TCDM_07278, Dihydrolipoamide acetyltransferase component of pyruvate dehydrogenase complex, Trypanosoma cruzi

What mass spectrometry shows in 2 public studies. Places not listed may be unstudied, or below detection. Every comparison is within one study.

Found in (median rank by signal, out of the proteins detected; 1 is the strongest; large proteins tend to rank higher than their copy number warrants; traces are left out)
cultured cells	#560 of 3400 (2 studies, 300 to 820)
cultured cells (Trypanosoma cruzi with Rattus norvegicus)	#610 of 3100 (1 study)

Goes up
Trypanosoma cruzi Sylvio X10 metacyclic trypomastigotes purified from culture vs Trypanosoma cruzi Sylvio X10 epimastigotes from axenic culture; metacyclic trypomastigotes vs epimastigotes: 1.5-fold (n=4)
Trypanosoma cruzi Sylvio X10 amastigotes purified from infected H9-C2 cardiomyocyte cultures vs Trypanosoma cruzi Sylvio X10 epimastigotes from axenic culture; amastigotes vs epimastigotes: 1.4-fold (n=4)

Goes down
Trypanosoma cruzi Sylvio X10 cell culture-derived trypomastigotes from infected H9-C2 cardiomyocyte cultures vs Trypanosoma cruzi Sylvio X10 epimastigotes from axenic culture; cell-derived trypomastigotes vs epimastigotes: 1.7-fold (n=4)